**Proteome of cryopreserved human ovarian cortex from women with cancer who had not received chemotherapy (rows 1–380 of 4942)**

Fragments of ovarian cortex stored for fertility preservation were taken from young women with cancer who had not had chemotherapy before their tissue was frozen. The cortex is mostly dense fibroblast-like stroma and extracellular matrix, with scattered primordial and early growing follicles and a surface epithelial layer. The tissue was thawed, rinsed in medium, and homogenized whole in urea before label-free data-independent mass spectrometry.

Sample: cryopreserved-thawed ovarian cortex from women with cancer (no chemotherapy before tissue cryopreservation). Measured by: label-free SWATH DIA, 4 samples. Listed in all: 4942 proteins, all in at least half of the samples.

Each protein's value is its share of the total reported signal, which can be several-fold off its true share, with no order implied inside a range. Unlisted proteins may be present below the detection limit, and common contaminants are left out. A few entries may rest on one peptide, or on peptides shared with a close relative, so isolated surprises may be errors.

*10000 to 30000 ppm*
{"gene_name": "ALB", "protein": "Albumin"}
{"gene_name": "COL1A1", "protein": "Collagen alpha-1(I) chain"}
{"gene_name": "H1-2", "protein": "Histone H1.2"}
{"gene_name": "H2AC21", "protein": "Histone H2A type 2-B"}
{"gene_name": "H2BC1", "protein": "Histone H2B type 1-A"}
{"gene_name": "H2BC14", "protein": "Histone H2B type 1-M"}
{"gene_name": "H2BC26", "protein": "Histone H2B type 3-B"}
{"gene_name": "H4C1", "protein": "Histone H4"}
{"gene_name": "LGALS1", "protein": "Galectin-1"}
{"gene_name": "VIM", "protein": "Vimentin"}

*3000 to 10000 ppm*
{"gene_name": "A0A0U1RRH7", "description": "Histone H2A"}
{"gene_name": "ACTB", "description": "Actin, cytoplasmic 1"}
{"gene_name": "ACTG1", "description": "Actin, cytoplasmic 2"}
{"gene_name": "ANXA2", "description": "Annexin"}
{"gene_name": "ANXA5", "description": "Annexin A5"}
{"gene_name": "CALM1", "description": "Calmodulin-1"}
{"gene_name": "COL12A1", "description": "Collagen alpha-1(XII) chain"}
{"gene_name": "COL1A2", "description": "Collagen alpha-2(I) chain"}
{"gene_name": "COL6A1", "description": "Collagen alpha-1(VI) chain"}
{"gene_name": "COL6A2", "description": "Collagen alpha-2(VI) chain"}
{"gene_name": "COL6A3", "description": "Collagen alpha-3(VI) chain"}
{"gene_name": "H1-0", "description": "Histone H1.0"}
{"gene_name": "H1-4", "description": "Histone H1.4"}
{"gene_name": "H2AZ1", "description": "Histone H2A.Z"}
{"gene_name": "H2BC20P", "description": "Putative histone H2B type 2-C"}
{"gene_name": "H3C15", "description": "Histone H3.2"}
{"gene_name": "HBA2", "description": "Hemoglobin subunit alpha"}
{"gene_name": "HBB", "description": "Hemoglobin subunit beta"}
{"gene_name": "HNRNPA2B1", "description": "Heterogeneous nuclear ribonucleoproteins A2/B1"}
{"gene_name": "HSPA1B", "description": "Heat shock 70 kDa protein 1B"}
{"gene_name": "IGHG1", "description": "Immunoglobulin heavy constant gamma 1"}
{"gene_name": "KRT8", "description": "Keratin, type II cytoskeletal 8"}
{"gene_name": "LMNA", "description": "Prelamin-A/C"}
{"gene_name": "LMNB2", "description": "Lamin-B2"}
{"gene_name": "LUM", "description": "Lumican"}
{"gene_name": "MACROH2A1", "description": "Core histone macro-H2A.1"}
{"gene_name": "PDIA3", "description": "Protein disulfide-isomerase A3"}
{"gene_name": "PPIA", "description": "Peptidyl-prolyl cis-trans isomerase A"}
{"gene_name": "S100A6", "description": "Protein S100-A6"}
{"gene_name": "TUBA1B", "description": "Tubulin alpha-1B chain"}
{"gene_name": "TUBA4A", "description": "Tubulin alpha-4A chain"}
{"gene_name": "TUBB", "description": "Tubulin beta chain"}
{"gene_name": "TUBB4B", "description": "Tubulin beta-4B chain"}
{"gene_name": "YWHAE", "description": "14-3-3 protein epsilon"}

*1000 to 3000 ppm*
{"gene": "ACTG2", "protein": "Actin, gamma-enteric smooth muscle"}
{"gene": "ACTN4", "protein": "Alpha-actinin-4"}
{"gene": "ADH5", "protein": "Alcohol dehydrogenase class-3"}
{"gene": "AHNAK", "protein": "Neuroblast differentiation-associated protein AHNAK"}
{"gene": "ALDH1A1", "protein": "Aldehyde dehydrogenase 1A1"}
{"gene": "ALDOA", "protein": "Fructose-bisphosphate aldolase"}
{"gene": "ANXA6", "protein": "Annexin A6"}
{"gene": "ARID1A", "protein": "AT-rich interactive domain-containing protein 1A"}
{"gene": "ATP5F1A", "protein": "ATP synthase F(1) complex subunit alpha, mitochondrial"}
{"gene": "ATP5F1B", "protein": "ATP synthase F(1) complex subunit beta, mitochondrial"}
{"gene": "BANF1", "protein": "Barrier-to-autointegration factor"}
{"gene": "CALR", "protein": "Calreticulin"}
{"gene": "CAV1", "protein": "Caveolin-1"}
{"gene": "CAVIN1", "protein": "Caveolae-associated protein 1"}
{"gene": "CDK16", "protein": "Cyclin-dependent kinase 16"}
{"gene": "CFL1", "protein": "Cofilin-1"}
{"gene": "COL3A1", "protein": "Collagen alpha-1(III) chain"}
{"gene": "CYB5R3", "protein": "NADH-cytochrome b5 reductase 3"}
{"gene": "DDX39B", "protein": "Spliceosome RNA helicase DDX39B"}
{"gene": "E7EQR4", "protein": ""}
{"gene": "EEF1A2", "protein": "Elongation factor 1-alpha 2"}
{"gene": "EGFR", "protein": "Epidermal growth factor receptor"}
{"gene": "EIF4A1", "protein": "Eukaryotic initiation factor 4A-I"}
{"gene": "ENO1", "protein": "Alpha-enolase"}
{"gene": "EPHX1", "protein": "Epoxide hydrolase 1"}
{"gene": "FLNA", "protein": "Filamin-A"}
{"gene": "GANAB", "protein": "Neutral alpha-glucosidase AB"}
{"gene": "GAPDH", "protein": "Glyceraldehyde-3-phosphate dehydrogenase"}
{"gene": "GNAI3", "protein": "Guanine nucleotide-binding protein G(i) subunit alpha-3"}
{"gene": "GNB1", "protein": "Guanine nucleotide-binding protein G(I)/G(S)/G(T) subunit beta-1"}
{"gene": "GSN", "protein": "Gelsolin"}
{"gene": "GSTP1", "protein": "Glutathione S-transferase P"}
{"gene": "H3-3A", "protein": "Histone H3.3"}
{"gene": "H3-7", "protein": "Histone H3-7"}
{"gene": "HBA1", "protein": "Hemoglobin subunit alpha"}
{"gene": "HMGB1", "protein": "High mobility group protein B1"}
{"gene": "HNRNPA1", "protein": "Heterogeneous nuclear ribonucleoprotein A1"}
{"gene": "HNRNPC", "protein": "Heterogeneous nuclear ribonucleoproteins C1/C2"}
{"gene": "HNRNPDL", "protein": "Heterogeneous nuclear ribonucleoprotein D-like"}
{"gene": "HNRNPH1", "protein": "Heterogeneous nuclear ribonucleoprotein H"}
{"gene": "HNRNPK", "protein": "Heterogeneous nuclear ribonucleoprotein K"}
{"gene": "HNRNPU", "protein": "Heterogeneous nuclear ribonucleoprotein U"}
{"gene": "HSP90AA1", "protein": "Heat shock protein HSP 90-alpha"}
{"gene": "HSP90AB1", "protein": "Heat shock protein HSP 90-beta"}
{"gene": "HSP90B1", "protein": "Endoplasmin"}
{"gene": "HSPA5", "protein": "Endoplasmic reticulum chaperone BiP"}
{"gene": "HSPA8", "protein": "Heat shock cognate 71 kDa protein"}
{"gene": "HSPB1", "protein": "Heat shock protein beta-1"}
{"gene": "HSPE1", "protein": "10 kDa heat shock protein, mitochondrial"}
{"gene": "IGHG4", "protein": "Immunoglobulin heavy constant gamma 4"}
{"gene": "IGKC", "protein": "Immunoglobulin kappa constant"}
{"gene": "KIF3B", "protein": "Kinesin-like protein KIF3B"}
{"gene": "LDHB", "protein": "L-lactate dehydrogenase B chain"}
{"gene": "LMNB1", "protein": "Lamin-B1"}
{"gene": "MAOB", "protein": "Amine oxidase [flavin-containing] B"}
{"gene": "MIF", "protein": "Macrophage migration inhibitory factor"}
{"gene": "MOCS3", "protein": "Adenylyltransferase and sulfurtransferase MOCS3"}
{"gene": "MRPS28", "protein": "Small ribosomal subunit protein bS1m"}
{"gene": "MYL6", "protein": "Myosin light polypeptide 6"}
{"gene": "MYL6B", "protein": "Myosin light chain 6B"}
{"gene": "NCL", "protein": "Nucleolin"}
{"gene": "NPM1", "protein": "Nucleophosmin"}
{"gene": "PARK7", "protein": "Parkinson disease protein 7"}
{"gene": "PEBP1", "protein": "Phosphatidylethanolamine-binding protein 1"}
{"gene": "PFN1", "protein": "Profilin-1"}
{"gene": "PGRMC1", "protein": "Membrane-associated progesterone receptor component 1"}
{"gene": "PHF12", "protein": "PHD finger protein 12"}
{"gene": "PKM", "protein": "Pyruvate kinase"}
{"gene": "POTEF", "protein": "POTE ankyrin domain family member F"}
{"gene": "POTEJ", "protein": "POTE ankyrin domain family member J"}
{"gene": "POTEKP", "protein": "Putative beta-actin-like protein 3"}
{"gene": "PPIB", "protein": "Peptidyl-prolyl cis-trans isomerase B"}
{"gene": "PRDX1", "protein": "Peroxiredoxin-1"}
{"gene": "PRDX2", "protein": "Peroxiredoxin-2"}
{"gene": "PRDX6", "protein": "Peroxiredoxin-6"}
{"gene": "PRKDC", "protein": "DNA-dependent protein kinase catalytic subunit"}
{"gene": "PTMA", "protein": "Prothymosin alpha"}
{"gene": "PTMS", "protein": "Parathymosin"}
{"gene": "PXK", "protein": "PX domain-containing protein kinase-like protein"}
{"gene": "RAB13", "protein": "Ras-related protein Rab-13"}
{"gene": "RAB14", "protein": "Ras-related protein Rab-14"}
{"gene": "RBP1", "protein": "Retinol-binding protein 1"}
{"gene": "RNF11", "protein": "RING finger protein 11"}
{"gene": "RPL5", "protein": "Large ribosomal subunit protein uL18"}
{"gene": "RPLP1", "protein": "Large ribosomal subunit protein P1"}
{"gene": "RPLP2", "protein": "Large ribosomal subunit protein P2"}
{"gene": "RPS27A", "protein": "Ubiquitin-ribosomal protein eS31 fusion protein"}
{"gene": "S100A10", "protein": "Protein S100-A10"}
{"gene": "SERPINA1", "protein": "Alpha-1-antitrypsin"}
{"gene": "SERPINC1", "protein": "Antithrombin-III"}
{"gene": "SLC25A5", "protein": "ADP/ATP translocase 2"}
{"gene": "SRRM1", "protein": "Serine/arginine repetitive matrix protein 1"}
{"gene": "SRSF2", "protein": "Serine/arginine-rich splicing factor 2"}
{"gene": "SRSF3", "protein": "Serine/arginine-rich splicing factor 3"}
{"gene": "ST13", "protein": "Hsc70-interacting protein"}
{"gene": "TALDO1", "protein": "Transaldolase"}
{"gene": "THUMPD2", "protein": "U6 snRNA (guanine-N(2))-methyltransferase THUMPD2"}
{"gene": "TKT", "protein": "Transketolase"}
{"gene": "TMPO", "protein": "Lamina-associated polypeptide 2, isoforms beta/gamma"}
{"gene": "TMSB10", "protein": "Thymosin beta-10"}
{"gene": "TMSB4X", "protein": "Thymosin beta-4"}
{"gene": "TPI1", "protein": "Triosephosphate isomerase"}
{"gene": "TPM4", "protein": "Tropomyosin alpha-4 chain"}
{"gene": "TUBA3E", "protein": "Tubulin alpha-3E chain"}
{"gene": "UTS2", "protein": "Urotensin-2"}
{"gene": "VAT1", "protein": "Synaptic vesicle membrane protein VAT-1 homolog"}
{"gene": "WDR18", "protein": "WD repeat-containing protein 18"}
{"gene": "XRCC5", "protein": "X-ray repair cross-complementing protein 5"}
{"gene": "YWHAQ", "protein": "14-3-3 protein theta"}
{"gene": "YWHAZ", "protein": "14-3-3 protein zeta/delta"}
{"gene": "ZC3H4", "protein": "Zinc finger CCCH domain-containing protein 4"}

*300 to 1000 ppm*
{"gene_name": "A0A0B4J269", "description": "G_PROTEIN_RECEP_F1_2 domain-containing protein"}
{"gene_name": "A0A0B4J2D5", "description": ""}
{"gene_name": "A0A590UK80", "description": "Serine/arginine-rich splicing factor 6"}
{"gene_name": "ABHD13", "description": "Protein ABHD13"}
{"gene_name": "AHCY", "description": "Adenosylhomocysteinase"}
{"gene_name": "AK1", "description": "Adenylate kinase isoenzyme 1"}
{"gene_name": "AKAP12", "description": "A-kinase anchor protein 12"}
{"gene_name": "ALDH2", "description": "Aldehyde dehydrogenase, mitochondrial"}
{"gene_name": "ALDH7A1", "description": "Alpha-aminoadipic semialdehyde dehydrogenase"}
{"gene_name": "ALDOC", "description": "Fructose-bisphosphate aldolase C"}
{"gene_name": "ANXA1", "description": "Annexin A1"}
{"gene_name": "ANXA11", "description": "Annexin A11"}
{"gene_name": "ANXA4", "description": "Annexin A4"}
{"gene_name": "APEX1", "description": "DNA repair nuclease/redox regulator APEX1"}
{"gene_name": "APOA1", "description": "Apolipoprotein A-I"}
{"gene_name": "ARF3", "description": "ADP-ribosylation factor 3"}
{"gene_name": "ATP1A1", "description": "Sodium/potassium-transporting ATPase subunit alpha-1"}
{"gene_name": "C3", "description": "Complement C3"}
{"gene_name": "CALD1", "description": "Caldesmon"}
{"gene_name": "CANX", "description": "Calnexin"}
{"gene_name": "CAVIN2", "description": "Caveolae-associated protein 2"}
{"gene_name": "CD47", "description": "Leukocyte surface antigen CD47"}
{"gene_name": "CD59", "description": "CD59 glycoprotein"}
{"gene_name": "CD81", "description": "CD81 antigen"}
{"gene_name": "CLTC", "description": "Clathrin heavy chain"}
{"gene_name": "COL18A1", "description": "Collagen alpha-1(XVIII) chain"}
{"gene_name": "COL5A2", "description": "Collagen alpha-2(V) chain"}
{"gene_name": "CRACR2A", "description": "EF-hand calcium-binding domain-containing protein 4B"}
{"gene_name": "CSNK1A1", "description": "Casein kinase I isoform alpha"}
{"gene_name": "CSNK2B", "description": "Casein kinase II subunit beta"}
{"gene_name": "DDAH2", "description": "Putative hydrolase DDAH2"}
{"gene_name": "DDOST", "description": "Dolichyl-diphosphooligosaccharide--protein glycosyltransferase 48 kDa subunit"}
{"gene_name": "DDX17", "description": "Probable ATP-dependent RNA helicase DDX17"}
{"gene_name": "DPP4", "description": "Dipeptidyl peptidase 4"}
{"gene_name": "DPYSL2", "description": "Dihydropyrimidinase-related protein 2"}
{"gene_name": "DPYSL3", "description": "Dihydropyrimidinase-related protein 3"}
{"gene_name": "DSP", "description": "Desmoplakin"}
{"gene_name": "ECHS1", "description": "Enoyl-CoA hydratase, mitochondrial"}
{"gene_name": "EEF1A1P5", "description": "Putative elongation factor 1-alpha-like 3"}
{"gene_name": "EEF1B2", "description": "Elongation factor 1-beta"}
{"gene_name": "EEF1D", "description": "Elongation factor 1-delta"}
{"gene_name": "EEF2", "description": "Elongation factor 2"}
{"gene_name": "EHD2", "description": "EH domain-containing protein 2"}
{"gene_name": "EIF5A", "description": "Eukaryotic translation initiation factor 5A-1"}
{"gene_name": "ERH", "description": "Enhancer of rudimentary homolog"}
{"gene_name": "ERLIN2", "description": "Erlin-2"}
{"gene_name": "EZH2", "description": "Histone-lysine N-methyltransferase EZH2"}
{"gene_name": "FARSA", "description": "Phenylalanine--tRNA ligase alpha subunit"}
{"gene_name": "FKBP2", "description": "Peptidyl-prolyl cis-trans isomerase FKBP2"}
{"gene_name": "FN1", "description": "Fibronectin"}
{"gene_name": "FSCN1", "description": "Fascin"}
{"gene_name": "FUS", "description": "RNA-binding protein FUS"}
{"gene_name": "GATM", "description": "Glycine amidinotransferase, mitochondrial"}
{"gene_name": "GDI2", "description": "Rab GDP dissociation inhibitor beta"}
{"gene_name": "GLO1", "description": "Lactoylglutathione lyase"}
{"gene_name": "GLUD1", "description": "Glutamate dehydrogenase 1, mitochondrial"}
{"gene_name": "GNA11", "description": "Guanine nucleotide-binding protein subunit alpha-11"}
{"gene_name": "GNAI2", "description": "Guanine nucleotide-binding protein G(i) subunit alpha-2"}
{"gene_name": "GNB2", "description": "Guanine nucleotide-binding protein G(I)/G(S)/G(T) subunit beta-2"}
{"gene_name": "GNG12", "description": "Guanine nucleotide-binding protein G(I)/G(S)/G(O) subunit gamma-12"}
{"gene_name": "GPX3", "description": "Glutathione peroxidase 3"}
{"gene_name": "GSTM3", "description": "Glutathione S-transferase Mu 3"}
{"gene_name": "GSTO1", "description": "Glutathione S-transferase omega-1"}
{"gene_name": "H1-10", "description": "Histone H1.10"}
{"gene_name": "H1-5", "description": "Histone H1.5"}
{"gene_name": "H2AC25", "description": "Histone H2A type 3"}
{"gene_name": "HDGFL3", "description": "Hepatoma-derived growth factor-related protein 3"}
{"gene_name": "HMGB2", "description": "High mobility group protein B2"}
{"gene_name": "HNRNPA0", "description": "Heterogeneous nuclear ribonucleoprotein A0"}
{"gene_name": "HNRNPA3", "description": "Heterogeneous nuclear ribonucleoprotein A3"}
{"gene_name": "HNRNPAB", "description": "Heterogeneous nuclear ribonucleoprotein A/B"}
{"gene_name": "HNRNPD", "description": "Heterogeneous nuclear ribonucleoprotein D0"}
{"gene_name": "HNRNPH3", "description": "Heterogeneous nuclear ribonucleoprotein H3"}
{"gene_name": "HNRNPL", "description": "Heterogeneous nuclear ribonucleoprotein L"}
{"gene_name": "HNRNPLL", "description": "Heterogeneous nuclear ribonucleoprotein L-like"}
{"gene_name": "HNRNPM", "description": "Heterogeneous nuclear ribonucleoprotein M"}
{"gene_name": "HNRNPR", "description": "Heterogeneous nuclear ribonucleoprotein R"}
{"gene_name": "HP1BP3", "description": "Heterochromatin protein 1-binding protein 3"}
{"gene_name": "HSDL2", "description": "Hydroxysteroid dehydrogenase-like protein 2"}
{"gene_name": "HSP90AB4P", "description": "Putative heat shock protein HSP 90-beta 4"}
{"gene_name": "HSPA9", "description": "Stress-70 protein, mitochondrial"}
{"gene_name": "HSPD1", "description": "60 kDa heat shock protein, mitochondrial"}
{"gene_name": "HSPH1", "description": "Heat shock protein 105 kDa"}
{"gene_name": "IDH1", "description": "Isocitrate dehydrogenase [NADP] cytoplasmic"}
{"gene_name": "IGF2R", "description": "Cation-independent mannose-6-phosphate receptor"}
{"gene_name": "ILF3", "description": "Interleukin enhancer-binding factor 3"}
{"gene_name": "ITGB1", "description": "Integrin beta-1"}
{"gene_name": "KIDINS220", "description": "Kinase D-interacting substrate of 220 kDa"}
{"gene_name": "LDHA", "description": "L-lactate dehydrogenase A chain"}
{"gene_name": "LGALS3", "description": "Galectin-3"}
{"gene_name": "MAOA", "description": "Amine oxidase [flavin-containing] A"}
{"gene_name": "MAPK1", "description": "Mitogen-activated protein kinase 1"}
{"gene_name": "MAT2B", "description": "Methionine adenosyltransferase 2 subunit beta"}
{"gene_name": "MCM9", "description": "DNA helicase MCM9"}
{"gene_name": "MDH1", "description": "Malate dehydrogenase, cytoplasmic"}
{"gene_name": "MDH2", "description": "Malate dehydrogenase, mitochondrial"}
{"gene_name": "MECP2", "description": "Methyl-CpG-binding protein 2"}
{"gene_name": "MFHAS1", "description": "Malignant fibrous histiocytoma-amplified sequence 1"}
{"gene_name": "MSN", "description": "Moesin"}
{"gene_name": "MVP", "description": "Major vault protein"}
{"gene_name": "MYH10", "description": "Myosin-10"}
{"gene_name": "MYH9", "description": "Myosin-9"}
{"gene_name": "MYL1", "description": "Myosin light chain 1/3, skeletal muscle isoform"}
{"gene_name": "NGLY1", "description": "Peptide-N(4)-(N-acetyl-beta-glucosaminyl)asparagine amidase"}
{"gene_name": "NME1-NME2", "description": "Nucleoside diphosphate kinase"}
{"gene_name": "NONO", "description": "Non-POU domain-containing octamer-binding protein"}
{"gene_name": "NT5E", "description": "5'-nucleotidase"}
{"gene_name": "NUCKS1", "description": "Nuclear ubiquitous casein and cyclin-dependent kinase substrate 1"}
{"gene_name": "P4HB", "description": "protein disulfide-isomerase"}
{"gene_name": "PAFAH1B2", "description": "Platelet-activating factor acetylhydrolase IB subunit alpha2"}
{"gene_name": "PALLD", "description": "Palladin"}
{"gene_name": "PCBP2", "description": "Poly(rC)-binding protein 2"}
{"gene_name": "PDCD6", "description": "Programmed cell death protein 6"}
{"gene_name": "PDIA4", "description": "Protein disulfide-isomerase A4"}
{"gene_name": "PDIA6", "description": "Protein disulfide-isomerase A6"}
{"gene_name": "PGAM1", "description": "Phosphoglycerate mutase 1"}
{"gene_name": "PGAP1", "description": "GPI inositol-deacylase"}
{"gene_name": "PGK1", "description": "Phosphoglycerate kinase 1"}
{"gene_name": "PGRMC2", "description": "Membrane-associated progesterone receptor component 2"}
{"gene_name": "PLEC", "description": "Plectin"}
{"gene_name": "PLEKHG4", "description": "Puratrophin-1"}
{"gene_name": "PRDX3", "description": "Thioredoxin-dependent peroxide reductase, mitochondrial"}
{"gene_name": "PRDX5", "description": "Peroxiredoxin-5, mitochondrial"}
{"gene_name": "PRKACA", "description": "cAMP-dependent protein kinase catalytic subunit alpha"}
{"gene_name": "PRKAR2B", "description": "cAMP-dependent protein kinase type II-beta regulatory subunit"}
{"gene_name": "PRKCSH", "description": "Glucosidase 2 subunit beta"}
{"gene_name": "PSAP", "description": "Prosaposin"}
{"gene_name": "PTBP1", "description": "Polypyrimidine tract-binding protein 1"}
{"gene_name": "PTGES3", "description": "Prostaglandin E synthase 3"}
{"gene_name": "RAB1A", "description": "Ras-related protein Rab-1A"}
{"gene_name": "RAB32", "description": "Ras-related protein Rab-32"}
{"gene_name": "RAB5C", "description": "Ras-related protein Rab-5C"}
{"gene_name": "RAB7A", "description": "Ras-related protein Rab-7a"}
{"gene_name": "RAC1", "description": "Ras-related C3 botulinum toxin substrate 1"}
{"gene_name": "RACK1", "description": "Small ribosomal subunit protein RACK1"}
{"gene_name": "RAD18", "description": "E3 ubiquitin-protein ligase RAD18"}
{"gene_name": "RAN", "description": "GTP-binding nuclear protein Ran"}
{"gene_name": "RAP1A", "description": "Ras-related protein Rap-1A"}
{"gene_name": "RBMX", "description": "RNA-binding motif protein, X chromosome"}
{"gene_name": "RCN1", "description": "Reticulocalbin-1"}
{"gene_name": "RHOC", "description": "Rho-related GTP-binding protein RhoC"}
{"gene_name": "RNH1", "description": "Ribonuclease inhibitor"}
{"gene_name": "RPL10A", "description": "Large ribosomal subunit protein uL1"}
{"gene_name": "RPL11", "description": "Large ribosomal subunit protein uL5"}
{"gene_name": "RPL12", "description": "Large ribosomal subunit protein uL11"}
{"gene_name": "RPL13", "description": "Large ribosomal subunit protein eL13"}
{"gene_name": "RPL22", "description": "Large ribosomal subunit protein eL22"}
{"gene_name": "RPL26", "description": "Large ribosomal subunit protein uL24"}
{"gene_name": "RPL27", "description": "Large ribosomal subunit protein eL27"}
{"gene_name": "RPL27A", "description": "Large ribosomal subunit protein uL15"}
{"gene_name": "RPL3", "description": "Large ribosomal subunit protein uL3"}
{"gene_name": "RPL30", "description": "Large ribosomal subunit protein eL30"}
{"gene_name": "RPL31", "description": "Large ribosomal subunit protein eL31"}
{"gene_name": "RPL38", "description": "Large ribosomal subunit protein eL38"}
{"gene_name": "RPL4", "description": "Large ribosomal subunit protein uL4"}
{"gene_name": "RPL6", "description": "Large ribosomal subunit protein eL6"}
{"gene_name": "RPL7A", "description": "Large ribosomal subunit protein eL8"}
{"gene_name": "RPLP0", "description": "Large ribosomal subunit protein uL10"}
{"gene_name": "RPN1", "description": "Dolichyl-diphosphooligosaccharide--protein glycosyltransferase subunit 1"}
{"gene_name": "RPS10", "description": "Small ribosomal subunit protein eS10"}
{"gene_name": "RPS12", "description": "Small ribosomal subunit protein eS12"}
{"gene_name": "RPS13", "description": "Small ribosomal subunit protein uS15"}
{"gene_name": "RPS15A", "description": "Small ribosomal subunit protein uS8"}
{"gene_name": "RPS16", "description": "Small ribosomal subunit protein uS9"}
{"gene_name": "RPS2", "description": "Small ribosomal subunit protein uS5"}
{"gene_name": "RPS21", "description": "Small ribosomal subunit protein eS21"}
{"gene_name": "RPS25", "description": "Small ribosomal subunit protein eS25"}
{"gene_name": "RPS26", "description": "Small ribosomal subunit protein eS26"}
{"gene_name": "RPS28", "description": "Small ribosomal subunit protein eS28"}
{"gene_name": "RPS3", "description": "Small ribosomal subunit protein uS3"}
{"gene_name": "RPS3A", "description": "Small ribosomal subunit protein eS1"}
{"gene_name": "RPS4X", "description": "Small ribosomal subunit protein eS4, X isoform"}
{"gene_name": "RPS5", "description": "Small ribosomal subunit protein uS7"}
{"gene_name": "RPS6", "description": "Small ribosomal subunit protein eS6"}
{"gene_name": "RPS7", "description": "Small ribosomal subunit protein eS7"}
{"gene_name": "RPS9", "description": "Small ribosomal subunit protein uS4"}
{"gene_name": "RPSA", "description": "Small ribosomal subunit protein uS2"}
{"gene_name": "SELENBP1", "description": "Methanethiol oxidase"}
{"gene_name": "SEPTIN11", "description": "Septin-11"}
{"gene_name": "SEPTIN2", "description": "Septin-2"}
{"gene_name": "SEPTIN7", "description": "Septin-7"}
{"gene_name": "SEPTIN9", "description": "Septin-9"}
{"gene_name": "SERPINH1", "description": "Serpin H1"}
{"gene_name": "SFPQ", "description": "Splicing factor, proline- and glutamine-rich"}
{"gene_name": "SLC25A3", "description": "Solute carrier family 25 member 3"}
{"gene_name": "SNRPD3", "description": "Small nuclear ribonucleoprotein Sm D3"}
{"gene_name": "SNRPE", "description": "Small nuclear ribonucleoprotein E"}
{"gene_name": "SNU13", "description": "Ribonucloprotein"}
{"gene_name": "SOD1", "description": "Superoxide dismutase [Cu-Zn]"}
{"gene_name": "SOD2", "description": "Superoxide dismutase [Mn], mitochondrial"}
{"gene_name": "SPTAN1", "description": "Spectrin alpha chain, non-erythrocytic 1"}
{"gene_name": "SPTBN1", "description": "Spectrin beta chain, non-erythrocytic 1"}
{"gene_name": "SRI", "description": "Sorcin"}
{"gene_name": "SRP9", "description": "Signal recognition particle 9 kDa protein"}
{"gene_name": "SRSF1", "description": "Serine/arginine-rich splicing factor 1"}
{"gene_name": "SRSF7", "description": "Serine/arginine-rich splicing factor 7"}
{"gene_name": "STIP1", "description": "Stress-induced-phosphoprotein 1"}
{"gene_name": "STMN1", "description": "Stathmin"}
{"gene_name": "SUB1", "description": "Activated RNA polymerase II transcriptional coactivator p15"}
{"gene_name": "SYNE2", "description": "Nesprin-2"}
{"gene_name": "TF", "description": "Serotransferrin"}
{"gene_name": "TGFBI", "description": "Transforming growth factor-beta-induced protein ig-h3"}
{"gene_name": "TLN1", "description": "Talin-1"}
{"gene_name": "TMCO3", "description": "Transmembrane and coiled-coil domain-containing protein 3"}
{"gene_name": "TMED9", "description": "Transmembrane emp24 domain-containing protein 9"}
{"gene_name": "TMEM109", "description": "Voltage-gated monoatomic cation channel TMEM109"}
{"gene_name": "TMEM43", "description": "Transmembrane protein 43"}
{"gene_name": "TPM2", "description": "Tropomyosin beta chain"}
{"gene_name": "TPM3", "description": "Tropomyosin alpha-3 chain"}
{"gene_name": "TRIM4", "description": "E3 ubiquitin-protein ligase TRIM4"}
{"gene_name": "TUBB4A", "description": "Tubulin beta-4A chain"}
{"gene_name": "TXN", "description": "Thioredoxin"}
{"gene_name": "TXNDC5", "description": "Thioredoxin domain-containing protein 5"}
{"gene_name": "UBA1", "description": "Ubiquitin-like modifier-activating enzyme 1"}
{"gene_name": "UCHL1", "description": "Ubiquitin carboxyl-terminal hydrolase isozyme L1"}
{"gene_name": "VAPA", "description": "Vesicle-associated membrane protein-associated protein A"}
{"gene_name": "VCP", "description": "Transitional endoplasmic reticulum ATPase"}
{"gene_name": "VCPIP1", "description": "Deubiquitinating protein VCPIP1"}
{"gene_name": "VDAC2", "description": "Non-selective voltage-gated ion channel VDAC2"}
{"gene_name": "VPS54", "description": "Vacuolar protein sorting-associated protein 54"}
{"gene_name": "WDR1", "description": "WD repeat-containing protein 1"}
{"gene_name": "WDR81", "description": "WD repeat-containing protein 81"}
{"gene_name": "XRCC6", "description": "X-ray repair cross-complementing protein 6"}
{"gene_name": "YWHAG", "description": "14-3-3 protein gamma"}
{"gene_name": "ZSWIM3", "description": "Zinc finger SWIM domain-containing protein 3"}

The top of the list is typical of a collagen-rich stromal tissue: vimentin, galectin-1, type I, VI and XII collagens and lumican rank high, alongside histones and cytoskeletal actins and tubulins. Albumin, immunoglobulin G and haemoglobin reflect blood and interstitial fluid in the tissue, and albumin may also partly come from the human serum albumin in the rinsing medium. Keratin 8 likely comes from the ovarian surface epithelium.